# Mus musculus Clcnkb (Chloride channel protein ClC-Kb)

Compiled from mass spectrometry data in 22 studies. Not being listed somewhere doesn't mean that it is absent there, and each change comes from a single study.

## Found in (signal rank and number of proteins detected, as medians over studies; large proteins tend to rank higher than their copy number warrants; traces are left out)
- kidney — no. 2000 of 5700 (17 studies, middle half 1700 to 2500)
- kidney tubules — no. 2200 of 6600 (1 study)
- glomerulus — no. 2400 of 4200 (1 study)
- kidney glomerulus — no. 5700 of 8800 (1 study)

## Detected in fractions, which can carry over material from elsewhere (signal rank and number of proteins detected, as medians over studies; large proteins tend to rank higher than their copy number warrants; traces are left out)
- kidney, integral membranes — no. 370 of 1700 (1 study)

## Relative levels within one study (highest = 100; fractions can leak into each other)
- kidney 100
- kidney 100, liver 17, brain 15

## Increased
- kidney of C57BL/6J mice | 4 weeks vs 1 week of age | 3x (n=10)

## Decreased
- kidney of mice with hepatocyte-specific Uox deletion and control mice | liver-specific Uox knockout vs control | 1.5x (n=6)

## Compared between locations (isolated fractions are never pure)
- Mus musculus | kidney vs brain | 6.2x higher (n=2)
- Mus musculus | kidney vs brain | 6.7x higher (n=2)
- Mus musculus nuclear extract | kidney vs liver, ZT7 | quantified only in Kidney ZT7 (n=3)
- Mus musculus nuclear extract | kidney vs liver, ZT10 | quantified only in Kidney ZT10 (n=3)
- Mus musculus | lung vs kidney | quantified only in kidney (n=3)